ARHGAP39 (Rho GTPase-activating protein 39) in Homo sapiens

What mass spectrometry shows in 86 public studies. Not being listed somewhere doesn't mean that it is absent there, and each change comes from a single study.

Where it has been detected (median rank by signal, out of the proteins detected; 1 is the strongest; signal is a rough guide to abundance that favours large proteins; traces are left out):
- hCMEC/D3 cells	rank 170 of 3200 (1 study)
- prefrontal cortex	rank 1400 of 8500 (1 study)
- CA1 region of hippocampus	rank 1800 of 5300 (1 study)
- motor cortex	rank 1700 of 3000 (1 study)
- hippocampus	rank 2100 of 4800 (3 studies, 1800 to 3000)
- temporal cortex	rank 2400 of 4800 (2 studies, 1700 to 3000)
- substantia nigra	rank 2500 of 5200 (1 study)
- white matter	rank 2900 of 6900 (1 study)
- entorhinal cortex	rank 2600 of 4800 (1 study)
- skeletal muscle	rank 2700 of 5100 (1 study)
- iPSC-derived cortical neurons	rank 2600 of 4600 (1 study)
- middle temporal gyrus	rank 2200 of 3200 (1 study)
- premotor cortex	rank 2400 of 3700 (1 study)
- induced neurons	rank 3700 of 8100 (2 studies, 3500 to 3900)
- MDA-MB-468 cells	rank 4500 of 11000 (1 study)
- NCI-H660 cells	rank 4300 of 9500 (1 study)
- perirhinal cortex	rank 3100 of 4900 (1 study)
- cerebral cortex	rank 3300 of 5500 (2 studies, 3300 to 3400)
- MEL202 R625G-DEG cells	rank 4100 of 7900 (1 study)
- stem cell-derived cerebral organoids	rank 3500 of 5600 (1 study)
- cortical organoids	rank 3700 of 6100 (1 study)
- high-grade glioma	rank 3200 of 4600 (1 study)
- iPSC-derived retinal pigment epithelium	rank 4100 of 7600 (1 study)
- Hs 578T cells	rank 3600 of 5500 (1 study)
- brain	rank 4000 of 6300 (1 study)
- D283 Med cells	rank 5000 of 9600 (1 study)
- OVCAR-8 cells	rank 4200 of 6600 (1 study)
- Merkel cell carcinoma xenograft tumor (Homo sapiens with Mus musculus)	rank 5400 of 11000 (1 study)
- iPSC-derived dopaminergic neurons	rank 4900 of 8800 (1 study)
- NCI-H2030 cells	rank 4800 of 7900 (1 study)
- cerebral organoids	rank 4500 of 6900 (2 studies, 3900 to 5100)
- BLM cells	rank 4900 of 7700 (1 study)
- prostate cancer organoids	rank 4700 of 7100 (1 study)
- NCI-H1975 cells	rank 5100 of 7900 (1 study)
- SK-MEL-2 cells	rank 5200 of 8000 (1 study)
- SK-MEL-28 cells	rank 6000 of 11000 (1 study)
- medulloblastoma	rank 5400 of 8200 (1 study)
- iPSC-derived neural cells	rank 5400 of 8300 (1 study)
- medulloblastoma tumor	rank 5500 of 8300 (1 study)
- MDA-MB-231 cells	rank 5600 of 8600 (2 studies, 5300 to 5900)
- MCF7 cells	rank 5400 of 8000 (4 studies, 4700 to 5600)
- Mast97 cells	rank 5700 of 8700 (1 study)
- KCNR cells	rank 5900 of 8700 (1 study)
- PC-3 cells	rank 6000 of 9000 (1 study)
- HCT116 cells	rank 6600 of 11000 (1 study)
- iPSC-derived cardiomyocytes	rank 6700 of 11000 (1 study)
- LS180 cells	rank 6900 of 11000 (1 study)
- prostate cancer cells	rank 6500 of 9600 (1 study)
- embryoid bodies	rank 6600 of 9500 (1 study)
- Huh7 cells	rank 6800 of 10000 (2 studies, 6200 to 7500)
- HEK293 cells	rank 7200 of 11000 (1 study)
- 1321N1 cells	rank 7300 of 11000 (1 study)

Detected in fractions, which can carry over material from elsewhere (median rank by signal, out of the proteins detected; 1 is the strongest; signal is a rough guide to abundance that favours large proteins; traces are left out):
- angular gyrus, sarkosyl-insoluble fraction	rank 370 of 7500 (1 study)
- cerebral cortex, synaptoneurosomes	rank 1600 of 5400 (1 study)

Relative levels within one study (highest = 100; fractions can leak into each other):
- soft tissue cancer cell lines 100, bone cancer cell lines 97, pleura cancer cell lines 96, autonomic ganglia cancer cell lines 88, down to haematopoietic and lymphoid cancer cell lines 35
- HCC1419 cells 100, HCC1143 cells 26, MDA-MB-157 cells 23, MCF7 cells 22, down to SUM149PT cells 16
- BT-549 cells 100, HCC1599 cells 90, HCC2157 cells 81, SUM185PE cells 78, down to MDA-MB-468 cells 53
- fractions of neural stem cells: nucleus 100, whole 51, cytosol 35

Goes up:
- human neural stem cells differentiated in culture for 14 days vs human neural stem cells in culture; 14 days of differentiation (PBS) vs undifferentiated: 3.8x (n=3)
- human HEK293 wild-type cells; hypoxia (1% O2, 1 week) vs normoxia (21% O2): 1.8x (n=3)
- human HEK293T cells; MLN4924 vs DMSO in cysteine-free medium: 1.8x (n=4)
- H9 human embryonic stem cells differentiating into induced neurons by NGN2 induction; day 12 vs day 0 of neuronal differentiation: 1.5x (n=2)
- human iPSC-derived cells carrying doxycycline-inducible NGN2, cultured feeder-free; day 7 of neuronal induction vs undifferentiated iPSCs: 2.1x (n=3)
- human iPSC-derived cells carrying doxycycline-inducible NGN2, cultured feeder-free; day 14 of neuronal induction vs undifferentiated iPSCs: 3.4x (n=3)
- human KOLF2.1J iPSCs differentiated into neurons in culture; day 7 of neuronal differentiation vs undifferentiated iPSCs: 1.7x (n=5)
- human KOLF2.1J iPSCs differentiated into neurons in culture; day 10 of neuronal differentiation vs undifferentiated iPSCs: 2.8x (n=5)
- human KOLF2.1J iPSCs differentiated into neurons in culture; day 14 of neuronal differentiation vs undifferentiated iPSCs: 3x (n=5)
- human KOLF2.1J iPSCs differentiated into neurons in culture; day 21 of neuronal differentiation vs undifferentiated iPSCs: 4.9x (n=5)
- human KOLF2.1J iPSCs differentiated into neurons in culture; day 28 of neuronal differentiation vs undifferentiated iPSCs: 4.7x (n=5)
- human Ff-I01 iPSCs differentiated into hepatocyte-like cells in 2D culture; day 4 of differentiation vs day 0 iPSCs: 1.8x (n=2)
- human Ff-I01 iPSCs differentiated into hepatocyte-like cells in 2D culture; day 7 of differentiation vs day 0 iPSCs: 1.9x (n=3)
- human Ff-I01 iPSCs differentiated into hepatocyte-like cells in 2D culture; day 9 of differentiation vs day 0 iPSCs: 2x (n=3)
- human Ff-I01 iPSCs differentiated into hepatocyte-like cells in 2D culture; day 11 of differentiation vs day 0 iPSCs: 1.9x (n=3)
- human Ff-I01 iPSCs differentiated into hepatocyte-like cells in 2D culture; day 13 of differentiation vs day 0 iPSCs: 2.3x (n=3)
- human MCF7 breast cancer cells; tamoxifen-resistant (TAMR) vs parental, both serum-starved and unstimulated: 1.9x (n=3)
- human MCF7 breast cancer cells; tamoxifen-resistant (TAMR) cells with 4-hydroxytamoxifen vs parental cells in normal medium: 2x (n=3)
- intact dorsal forebrain-enriched telencephalic organoids grown from human H9 embryonic stem cells; day 90 vs day 60: 1.4x (n=3)
- human U1 promonocytic cells latently infected with HIV-1; DON plus prostratin vs untreated: 3.2x (n=3)

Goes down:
- induced hepatocytes differentiated from human iPSCs in culture vs human induced pluripotent stem cells; induced hepatocytes vs iPSCs, both control: 2x (n=5)
- H9 human embryonic stem cells differentiating into induced neurons by NGN2 induction; day 2 vs day 0 of neuronal differentiation: 1.6x (n=2)
- H9 human embryonic stem cells differentiating into induced neurons by NGN2 induction; day 4 vs day 0 of neuronal differentiation: 1.7x (n=2)
- human induced pluripotent stem cells differentiated into keratinocytes in culture; day 17 of differentiation vs day 0: 1.9x (n=5)
- human LNCaP cells; compound T (48 h) vs DMSO: 1.9x (n=3)
- human MDA-MB-231 breast cancer cells; palbociclib (7 days) vs DMSO, in serum-containing medium: 1.6x (n=2)
- human MDA-MB-231 breast cancer cells; palbociclib (7 days) vs DMSO, serum-free medium for the last 24 h: 1.4x (n=3)
- primary human nasal epithelial cells differentiated at air-liquid interface; SARS-CoV-2 infection (72 h) vs mock infection: 1.5x (n=6)
- human PaTu-8902 pancreatic cancer cells; 5 uM brequinar (24 h) vs DMSO: 1.4x (n=3)
- human PaTu-8902 pancreatic cancer cells; 5 uM brequinar (7 days) vs DMSO: 2.4x (n=3)
- human PaTu-8988T pancreatic cancer cells; 5 uM brequinar (24 h) vs DMSO: 1.6x (n=3)
- human PC3 cells; compound T (48 h) vs DMSO: 1.7x (n=3)

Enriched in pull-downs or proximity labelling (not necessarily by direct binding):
- PhastID proximity-labeling streptavidin pull-downs from human A549 cells; wild-type KRAS PhastID pull-down vs no-bait control: 38x (n=3)
- PhastID proximity-labeling streptavidin pull-downs from human A549 cells; KRAS G12C PhastID pull-down vs no-bait control: 23x (n=3)
- PhastID proximity-labeling streptavidin pull-downs from human A549 cells; KRAS G12D PhastID pull-down vs no-bait control: 21x (n=3)
- streptavidin pull-downs of biotinylated proteins from human HEK293 (Flp-In T-REx) cells expressing PSMA4-miniTurbo vs streptavidin pull-downs of biotinylated proteins from human HEK293 (Flp-In T-REx) cells expressing miniTurbo alone; PSMA4-miniTurbo pull-down vs miniTurbo-only control pull-down, both untreated: 2.2x (n=4)
- streptavidin pull-downs from human Flp-In T-REx HEK293 cells expressing BirA* fusion proteins, treated with tetracycline and biotin; EPHB6-BirA*-FLAG pull-down vs YFP-BirA*-FLAG control: 12x (n=3)
- streptavidin pull-downs of miniTurbo proximity labelling in human Flp-In T-REx 293 cells; LYN-miniTurbo pull-down vs GFP-miniTurbo, both DMSO: 3.8x (n=3)
- streptavidin pull-downs of biotinylated proteins from human Flp-In T-REx 293 cells expressing TurboID fusions; TurboID-TMEM192 vs cytosolic TurboID-NES, both after starvation and replenishment: quantified only in TMEM192 replenished (n=3)
- streptavidin pull-downs from human HEK293T cells; miniTurbo-CSNK1G1 (30 min biotin) vs miniTurbo-V5 alone (60 min biotin): quantified only in CK1γ1 bait (n=3)
- streptavidin pull-downs from human HEK293T cells; miniTurbo-CSNK1G2 (30 min biotin) vs miniTurbo-V5 alone (60 min biotin): quantified only in CK1γ2 bait (n=3)
- streptavidin pull-downs from human HEK293T cells; miniTurbo-CSNK1G3 (30 min biotin) vs miniTurbo-V5 alone (60 min biotin): quantified only in CK1γ3 bait (n=3)
- streptavidin pull-downs from human HEK293 T-REx cells expressing BirA*-FLAG fusions, induced with tetracycline and treated with biotin; EPHA2-BirA*-FLAG BioID vs YFP-BirA*-FLAG control: 6x (n=3)

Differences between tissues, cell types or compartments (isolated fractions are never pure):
- Homo sapiens A549 cells; late vs early endosomes, infected without amphotericin B: 2.4x lower (n=3)
- human neural stem cells; nucleus vs whole cell input: 2x higher (n=4)
- human neural stem cells; nucleus vs cytosol: 2.8x higher (n=4)

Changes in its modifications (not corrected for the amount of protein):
- S122 and/or S123 phosphorylation (Q9C0H5): human OVCAR-8 ovarian cancer cells; brigatinib (2.5 µM, 24 h) vs untreated: 1.6x higher (n=3)
- S123 phosphorylation (Q9C0H5): human NCI-H358 lung cancer cells; MRTX1257 (24 h) vs DMSO: 1.7x higher (n=4)
- S123 phosphorylation (Q9C0H5): human pluripotent stem cells differentiating into cerebral organoids; 8 days vs 0 min of differentiation: 1.4x higher (n=4)
- S173 phosphorylation (Q9C0H5): human pluripotent stem cells differentiating into cerebral organoids; 8 days vs 0 min of differentiation: 1.5x lower (n=4)
- S246 phosphorylation (Q9C0H5): human BT-474 cells; 10% serum (10 min) vs untreated: 3.5x lower (n=4)
- S246 phosphorylation (Q9C0H5): human ML-1 cells; 10% serum (10 min) vs untreated: 73x lower (n=4)
- S246 and/or S251 phosphorylation (Q9C0H5): human OVCAR5 ovarian cancer cells; cisplatin for 24 h vs untreated, V5-CT45 cells: quantified only in CT45 cisplatin 24h (n=4)
- S251 phosphorylation (Q9C0H5): human BT-474 cells; 10% serum (10 min) vs untreated: 4.8x higher (n=4)
- S286 phosphorylation (Q9C0H5): human A549 cells; HBSS starvation (1 h) vs fed DMEM: 1.6x lower (n=6)
- S286 phosphorylation (Q9C0H5): human cardiac myocytes (HCM) in culture; 10% serum (10 min) vs untreated: 3.9x lower (n=4)
- S286 phosphorylation (Q9C0H5): human HaCaT cells; 10% serum (10 min) vs untreated: 15x lower (n=4)
- S286 phosphorylation (Q9C0H5): human HCT116 cells; Salmonella infection (30 min) vs uninfected: 2x lower (n=3)
- S299 phosphorylation (Q9C0H5): human NCI-H358 lung cancer cells; MRTX1257 (24 h) vs DMSO: 1.3x lower (n=4)
- S303 phosphorylation (Q9C0H5): human D425 medulloblastoma cells; bFGF (50 ng/ml, 5 min) vs PBS, both with DMSO pretreatment: 1.3x higher (n=3)
- S303 phosphorylation (Q9C0H5): human D425 medulloblastoma cells; bFGF (50 ng/ml, 5 min) vs PBS, both with Prostetin pretreatment: 1.3x higher (n=3)
- S303 phosphorylation (Q9C0H5): human NCI-H358 lung cancer cells; MRTX1257 (24 h) vs DMSO: 1.8x lower (n=4)
- S303 phosphorylation (Q9C0H5): human pancreatic ductal adenocarcinoma cells; copanlisib plus subasumstat (24 h) vs vehicle control (24 h): 1.7x lower (n=3)
- S303 phosphorylation (Q9C0H5): human retinal pigment epithelial cells; USP7 inhibitor (2 h) vs untreated: 2x higher (n=3)
- S303 phosphorylation (Q9C0H5): human retinal pigment epithelial cells; USP7 inhibitor (4 h) vs untreated: 2.5x higher (n=2)
- S366 phosphorylation (Q9C0H5): human cardiac myocytes (HCM) in culture; 10% serum (10 min) vs untreated: 1.7x lower (n=4)
- S366 phosphorylation (Q9C0H5): human NCI-H358 lung cancer cells; MRTX1257 (72 h) vs DMSO: 1.5x higher (n=4)
- S366 phosphorylation (Q9C0H5): human HaCaT cells; 10% serum (10 min) vs untreated: 2x lower (n=4)
- S366 phosphorylation (Q9C0H5): human ML-1 cells; 10% serum (10 min) vs untreated: 1.6x lower (n=4)
- S384 phosphorylation (Q9C0H5): human BT-474 cells; 10% serum (10 min) vs untreated: 2.3x lower (n=4)
- S388 phosphorylation (Q9C0H5): human PANC-1 pancreatic carcinoma cells; vvDD-IL2 vaccinia virus infection vs mock: 2.1x lower (n=4)
- S388 phosphorylation (Q9C0H5): human pluripotent stem cells differentiating into cerebral organoids; 4 days vs 0 min of differentiation: 2x lower (n=4)
- S388 phosphorylation (Q9C0H5): human pluripotent stem cells differentiating into cerebral organoids; 8 days vs 0 min of differentiation: 2.1x lower (n=4)
- S407 phosphorylation (Q9C0H5): human NCI-H358 lung cancer cells; MRTX1257 (72 h) vs DMSO: 1.7x higher (n=4)
- S407 phosphorylation (Q9C0H5): human ML-1 cells; 10% serum (10 min) vs untreated: 1.7x lower (n=4)
- S407 phosphorylation (Q9C0H5): human RPE1 epithelial cells; DYRK1B-SFB overexpression (doxycycline, 36 h) vs DYRK1B control line: 1.4x higher (n=2)
- S445 phosphorylation (Q9C0H5): human cardiac myocytes (HCM) in culture; 10% serum (10 min) vs untreated: 29x higher (n=4)
- S488 phosphorylation (Q9C0H5): human HaCaT cells; 10% serum (10 min) vs untreated: 1.5x lower (n=4)
- S500 phosphorylation (Q9C0H5): human ML-1 cells; 10% serum (10 min) vs untreated: 140x higher (n=4)
- S604 phosphorylation (Q9C0H5): human OE19 oesophageal adenocarcinoma cells; lapatinib (24 h) vs DMSO: 3.9x higher (n=3)
- S604 phosphorylation (Q9C0H5): human RPE1 epithelial cells; DYRK1B-SFB overexpression (doxycycline, 36 h) vs DYRK1B control line: 2.3x higher (n=2)
- S604 phosphorylation (Q9C0H5): human RPE-1 retinal pigment epithelial cells; DYRK1A(WT)-SFB overexpression vs parental: 1.6x higher (n=4)
- S604 phosphorylation (Q9C0H5): human RPE-1 retinal pigment epithelial cells; kinase-dead DYRK1A(K188R)-SFB vs wild-type DYRK1A-SFB overexpression: 1.6x lower (n=4)
- T256 phosphorylation (Q9C0H5): human ML-1 cells; 10% serum (10 min) vs untreated: 25x higher (n=4)
- Y387 phosphorylation (Q9C0H5): human ML-1 cells; 10% serum (10 min) vs untreated: 7.6x higher (n=4)
- Y648 phosphorylation (Q9C0H5): human BT-474 cells; 10% serum (10 min) vs untreated: 2x lower (n=4)